Canis lupus FBP1 (Fructose-bisphosphatase 1)

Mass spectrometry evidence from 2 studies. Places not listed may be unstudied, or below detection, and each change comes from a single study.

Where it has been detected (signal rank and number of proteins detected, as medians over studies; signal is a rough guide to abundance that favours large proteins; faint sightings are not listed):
- mammary tumor | #820 of 2000 (1 study)

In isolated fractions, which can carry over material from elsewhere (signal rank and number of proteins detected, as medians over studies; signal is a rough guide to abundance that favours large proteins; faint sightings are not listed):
- duodenum, mucus | #170 of 3300 (1 study)
- jejunum, mucus | #210 of 3500 (1 study)
- ileum, mucus | #740 of 3100 (1 study)
- cecum, mucus | #720 of 2700 (1 study)
- distal colon, mucus | #910 of 3600 (1 study)
- proximal colon, mucus | #910 of 3200 (1 study)